Zea mays ZEAMMB73_Zm00001d042783 (DUF538 family protein)

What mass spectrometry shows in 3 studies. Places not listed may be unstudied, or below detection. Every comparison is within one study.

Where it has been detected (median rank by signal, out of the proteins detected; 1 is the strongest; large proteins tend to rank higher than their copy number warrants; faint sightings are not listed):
* root [rank 900 of 3100 (2 studies, 630 to 1200)]

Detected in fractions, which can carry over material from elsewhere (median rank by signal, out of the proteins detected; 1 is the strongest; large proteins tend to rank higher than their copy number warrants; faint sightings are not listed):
* leaf, depleted of abundant proteins [rank 560 of 2100 (1 study)]

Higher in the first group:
* drought (10 days) vs well-watered, in inbred B73 — RuBisCO-depleted leaf extracts of maize inbred B73 — 2x (n=3)